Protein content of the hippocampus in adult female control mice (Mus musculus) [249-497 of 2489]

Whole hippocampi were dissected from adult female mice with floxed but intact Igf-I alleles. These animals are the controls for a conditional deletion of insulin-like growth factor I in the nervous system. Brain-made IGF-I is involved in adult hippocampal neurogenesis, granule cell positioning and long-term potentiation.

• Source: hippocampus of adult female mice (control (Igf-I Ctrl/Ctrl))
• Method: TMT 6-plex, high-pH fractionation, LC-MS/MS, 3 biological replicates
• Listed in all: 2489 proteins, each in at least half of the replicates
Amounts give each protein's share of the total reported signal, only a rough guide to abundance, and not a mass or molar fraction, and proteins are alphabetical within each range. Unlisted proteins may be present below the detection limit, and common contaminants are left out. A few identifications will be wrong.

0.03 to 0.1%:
Aak1 (AP2-associated protein kinase 1); Acly (ATP-citrate synthase); Actc1/Acta1/Acta2/… (Actin, alpha cardiac muscle 1); Actr1b (Beta-centractin); Actr2 (Actin-related protein 2); Actr3 (Actin-related protein 3); Add1 (Alpha-adducin); Add2 (Beta-adducin); Adh5 (Alcohol dehydrogenase class-3); Ahcy (Adenosylhomocysteinase); Ak1 (Adenylate kinase isoenzyme 1); Akr1a1 (Aldo-keto reductase family 1 member A1).
Akr1b1 (Aldo-keto reductase family 1 member B1); Akr1b8 (Aldose reductase-related protein 2); Aldh1l1 (Cytosolic 10-formyltetrahydrofolate dehydrogenase); Aldh2 (Aldehyde dehydrogenase, mitochondrial); Aldh6a1 (Methylmalonate-semialdehyde/malonate-semialdehyde dehydrogenase [acylating], mitochondrial); Anks1b (Ankyrin repeat and sterile alpha motif domain-containing protein 1B); Anp32a (Acidic leucine-rich nuclear phosphoprotein 32 family member A); Anxa6 (Annexin A6); Ap1b1 (AP-1 complex subunit beta-1); Ap3b2 (AP-3 complex subunit beta-2); Arf1 (ADP-ribosylation factor 1); Arhgdia (Rho GDP-dissociation inhibitor 1).
Arpc2 (Actin-related protein 2/3 complex subunit 2); Arpc3 (Actin-related protein 2/3 complex subunit 3); Arpc4 (Actin-related protein 2/3 complex subunit 4); Arpc5 (Actin-related protein 2/3 complex subunit 5); Asrgl1 (Isoaspartyl peptidase/L-asparaginase); Ass1 (Argininosuccinate synthase); Atp2b3 (Calcium-transporting ATPase); Atp5f1d (ATP synthase F(1) complex subunit delta, mitochondrial); Atp5f1e (ATP synthase F(1) complex subunit epsilon, mitochondrial); Atp5if1 (ATPase inhibitor, mitochondrial); Atp5me (ATP synthase F(0) complex subunit e, mitochondrial); Atp5mg (ATP synthase F(0) complex subunit g, mitochondrial).
Atp5pd (ATP synthase peripheral stalk subunit d, mitochondrial); Atp5pf (ATP synthase peripheral stalk subunit F6, mitochondrial); Atp6v1g2 (V-type proton ATPase subunit G 2); Auh (Methylglutaconyl-CoA hydratase, mitochondrial); Baiap2 (BAR/IMD domain-containing adapter protein 2); Bdh1 (D-beta-hydroxybutyrate dehydrogenase, mitochondrial); Bpnt1 (3'(2'),5'-bisphosphate nucleotidase 1); Bsn (Protein bassoon); Cacna2d1 (Voltage-dependent calcium channel subunit alpha-2/delta-1); Cadm2 (Cell adhesion molecule 2); Cadm3 (Cell adhesion molecule 3); Calb2 (Calretinin).
Camk2d (Calcium/calmodulin-dependent protein kinase type II subunit delta); Cap2 (Adenylyl cyclase-associated protein 2); Capn2 (Calpain-2 catalytic subunit); Capza2 (F-actin-capping protein subunit alpha-2); Cct2 (T-complex protein 1 subunit beta); Cct3 (T-complex protein 1 subunit gamma); Cct4 (T-complex protein 1 subunit delta); Cct5 (T-complex protein 1 subunit epsilon); Cct6a (T-complex protein 1 subunit zeta); Cct7 (T-complex protein 1 subunit eta); Cdc42 (Cell division control protein 42 homolog); Cend1 (Cell cycle exit and neuronal differentiation protein 1).
Cnrip1 (CB1 cannabinoid receptor-interacting protein 1); Coro1b (Coronin-1B); Coro1c (Coronin-1C); Cox4i1 (Cytochrome c oxidase subunit 4 isoform 1, mitochondrial); Cox5b (Cytochrome c oxidase subunit 5B, mitochondrial); Cpe (Carboxypeptidase E); Ctbp1 (C-terminal-binding protein 1); Ctnnb1 (Catenin beta-1); Ctsd (Cathepsin D); Cttn (Src substrate cortactin); Cyfip2 (Cytoplasmic FMR1-interacting protein 2); Dbn1 (Drebrin).
Dctn2 (Dynactin subunit 2); Ddah1 (N(G),N(G)-dimethylarginine dimethylaminohydrolase 1); Ddx5 (Probable ATP-dependent RNA helicase DDX5); Dlg4 (Disks large homolog 4); Dnajc5 (DnaJ homolog subfamily C member 5); Dnajc6 (Auxilin); Dnm2 (Dynamin-2); Dnm3 (Dynamin-3); Dpp6 (A-type potassium channel modulatory protein DPP6); Dpysl5 (Dihydropyrimidinase-related protein 5); Dstn (Destrin); Dync1li1 (Cytoplasmic dynein 1 light intermediate chain 1).
Dynll1 (Dynein light chain 1, cytoplasmic); Dynll2 (Dynein light chain 2, cytoplasmic); Echs1 (Enoyl-CoA hydratase, mitochondrial); Eef1a1 (Elongation factor 1-alpha 1); Eef1b (Elongation factor 1-beta); Eif4a2 (Eukaryotic initiation factor 4A-II); Elob (Elongin-B); Epb41l1 (Band 4.1-like protein 1); Epb41l2 (Band 4.1-like protein 2); Esd (S-formylglutathione hydrolase); Etfa (Electron transfer flavoprotein subunit alpha, mitochondrial); Ezr (Ezrin).
Fasn (Fatty acid synthase); Fth1 (Ferritin heavy chain); Gatd3 (Glutamine amidotransferase-like class 1 domain-containing protein 3, mitochondrial); Glod4 (Glyoxalase domain-containing protein 4); Gls (Glutaminase kidney isoform, mitochondrial); Gmfb (Glia maturation factor beta); Gnai2 (Guanine nucleotide-binding protein G(i) subunit alpha-2); Gnaq (Guanine nucleotide-binding protein G(q) subunit alpha); Gnb1 (Guanine nucleotide-binding protein G(I)/G(S)/G(T) subunit beta-1); Gpd1 (Glycerol-3-phosphate dehydrogenase [NAD(+)], cytoplasmic); Gpd1l (Glycerol-3-phosphate dehydrogenase 1-like protein); Gprin1 (G protein-regulated inducer of neurite outgrowth 1).
Gria2 (Glutamate receptor); Gsta4 (Glutathione S-transferase A4); Gstm5 (Glutathione S-transferase Mu 5); Hadha (Trifunctional enzyme subunit alpha, mitochondrial); Hint1 (Adenosine 5'-monophosphoramidase HINT1); Hnrnpa3 (Heterogeneous nuclear ribonucleoprotein A3); Hnrnpd (Heterogeneous nuclear ribonucleoprotein D0); Hsp90b1 (Endoplasmin); Hspa4l (Heat shock 70 kDa protein 4L); Hspa5 (Endoplasmic reticulum chaperone BiP); Hsph1 (Heat shock protein 105 kDa); Icam5 (Intercellular adhesion molecule 5).
Idh2 (Isocitrate dehydrogenase [NADP], mitochondrial); Idh3g (Isocitrate dehydrogenase [NAD] subunit gamma 1, mitochondrial); Kiaa0513 (Uncharacterized protein KIAA0513); Kpnb1 (Importin subunit beta-1); Lap3 (Cytosol aminopeptidase); Lgalsl (Galectin-related protein); Lgi1 (Leucine-rich glioma-inactivated protein 1); Lmna (Prelamin-A/C); Map4 (Microtubule-associated protein); Marcks (Myristoylated alanine-rich C-kinase substrate); Matr3 (Matrin-3); Mink1 (Misshapen-like kinase 1).
Mog (Myelin-oligodendrocyte glycoprotein); Napa (Alpha-soluble NSF attachment protein); Ncan (Neurocan core protein); Nckap1 (Nck-associated protein 1); Ncl (Nucleolin); Ndufa10 (NADH dehydrogenase [ubiquinone] 1 alpha subcomplex subunit 10, mitochondrial); Ndufa2 (NADH dehydrogenase [ubiquinone] 1 alpha subcomplex subunit 2); Ndufa5 (NADH dehydrogenase [ubiquinone] 1 alpha subcomplex subunit 5); Ndufa8 (NADH dehydrogenase [ubiquinone] 1 alpha subcomplex subunit 8); Ndufb10 (NADH dehydrogenase [ubiquinone] 1 beta subcomplex subunit 10); Ndufs2 (NADH dehydrogenase [ubiquinone] iron-sulfur protein 2, mitochondrial); Ndufv1 (NADH dehydrogenase [ubiquinone] flavoprotein 1, mitochondrial).
Necap1 (Adaptin ear-binding coat-associated protein 1); Nefh (Neurofilament heavy polypeptide); Nfasc (Neurofascin); Nipsnap1 (Protein NipSnap homolog 1); Nipsnap2 (Protein NipSnap homolog 2); Nptn (Neuroplastin); Nrcam (Neuronal cell adhesion molecule); Ntm (Neurotrimin); Ola1 (Obg-like ATPase 1); Opa1 (Dynamin-like GTPase OPA1, mitochondrial); Opcml (Opioid binding protein/cell adhesion molecule-like); Otub1 (Ubiquitin thioesterase OTUB1).
Oxct1 (Succinyl-CoA:3-ketoacid coenzyme A transferase 1, mitochondrial); Pacs1 (Phosphofurin acidic cluster sorting protein 1); Pafah1b1 (Platelet-activating factor acetylhydrolase IB subunit beta); Pak1 (Serine/threonine-protein kinase PAK 1); Palm (Paralemmin-1); Pcbp1 (Poly(rC)-binding protein 1); Pclo (Protein piccolo); Pcmt1 (Protein-L-isoaspartate(D-aspartate) O-methyltransferase); Pdhb (Pyruvate dehydrogenase E1 component subunit beta, mitochondrial); Pdxk (Pyridoxal kinase); Pea15 (Astrocytic phosphoprotein PEA-15); Pfkl (ATP-dependent 6-phosphofructokinase, liver type).
Pfkp (ATP-dependent 6-phosphofructokinase, platelet type); Pfn1 (Profilin-1); Pfn2 (Profilin-2); Pgm2l1 (Glucose 1,6-bisphosphate synthase); Phb1 (Prohibitin 1); Phb2 (Prohibitin-2); Phf24 (PHD finger protein 24); Phgdh (D-3-phosphoglycerate dehydrogenase); Phyhip (Phytanoyl-CoA hydroxylase-interacting protein); Phyhipl (Phytanoyl-CoA hydroxylase-interacting protein-like); Pitpna (Phosphatidylinositol transfer protein alpha isoform); Plcb1 (1-phosphatidylinositol 4,5-bisphosphate phosphodiesterase beta-1).
Ppfia3 (Liprin-alpha-3); Ppid (Peptidyl-prolyl cis-trans isomerase D); Ppp1ca (Serine/threonine-protein phosphatase PP1-alpha catalytic subunit); Ppp1r7 (Protein phosphatase 1 regulatory subunit 7); Prkca (Protein kinase C); Psap (Prosaposin); Psat1 (Phosphoserine aminotransferase); Psd3 (PH and SEC7 domain-containing protein 3); Psmd2 (26S proteasome non-ATPase regulatory subunit 2); Ptk2b (Protein-tyrosine kinase 2-beta); Ptms (Parathymosin); Rab10 (Ras-related protein Rab-10).
Rab14 (Ras-related protein Rab-14); Rab2a/Rab2b (Ras-related protein Rab-2A); Rab6b (Ras-related protein Rab-6B); Rac1/Rac2 (Ras-related C3 botulinum toxin substrate 1); Rack1 (Small ribosomal subunit protein RACK1); Ran/Rasl2-9 (GTP-binding nuclear protein Ran); Rap1gds1 (Rap1 GTPase-GDP dissociation stimulator 1); Rap2b (Ras-related protein Rap-2b); Rhob (Rho-related GTP-binding protein RhoB); Rph3a (Rabphilin-3A); Rps2 (Small ribosomal subunit protein uS5); Rps3 (Small ribosomal subunit protein uS3).
Rpsa (Small ribosomal subunit protein uS2); Rtn3 (Reticulon-3); Rtn4 (Reticulon-4); Rufy3 (Protein RUFY3); Scrn1 (Secernin-1); Sdha (Succinate dehydrogenase [ubiquinone] flavoprotein subunit, mitochondrial); Sdhb (Succinate dehydrogenase [ubiquinone] iron-sulfur subunit, mitochondrial); Septin11 (Septin-11); Septin6 (Septin-6); Sfxn3 (Sideroflexin-3); Sh3bgrl3 (SH3 domain-binding glutamic acid-rich-like protein 3); Sh3glb2 (Endophilin-B2).
Sirt2 (NAD-dependent protein deacetylase sirtuin-2); Slc17a7 (Vesicular glutamate transporter 1); Slc25a11 (Mitochondrial 2-oxoglutarate/malate carrier protein); Slc25a22 (Mitochondrial glutamate carrier 1); Slc3a2 (Amino acid transporter heavy chain SLC3A2); Slc6a11 (Sodium- and chloride-dependent GABA transporter 3); Slc8a2 (Sodium/calcium exchanger 2); Spr (Sepiapterin reductase); Srcin1 (SRC kinase signaling inhibitor 1); St13 (Hsc70-interacting protein); Suclg1 (Succinate--CoA ligase [ADP/GDP-forming] subunit alpha, mitochondrial); Sv2a (Synaptic vesicle glycoprotein 2A).
Sv2b (Synaptic vesicle glycoprotein 2B); Syngap1 (Ras/Rap GTPase-activating protein SynGAP); Thy1 (Thy-1 membrane glycoprotein); Tln2 (Talin-2); Tmod2 (Tropomodulin-2); Tpm1 (Tropomyosin 1, alpha); Tpm3-rs7 (Tropomyosin 3, related sequence 7); Tuba1a/Tuba3a (Tubulin alpha-1A chain); Tuba4a (Tubulin alpha-4A chain); Tubb5 (Tubulin beta-5 chain); Txn (Thioredoxin); Ube2n (Ubiquitin-conjugating enzyme E2 N).
Ube2v1 (Ubiquitin-conjugating enzyme E2 variant 1); Uqcrb (Cytochrome b-c1 complex subunit 7); Uqcrq (Cytochrome b-c1 complex subunit 8); Usp5 (Ubiquitin carboxyl-terminal hydrolase 5); Vamp2 (Vesicle-associated membrane protein 2); Vcan (Versican core protein); Vim (Vimentin); Vps35 (Vacuolar protein sorting-associated protein 35); Wdr7 (WD repeat-containing protein 7).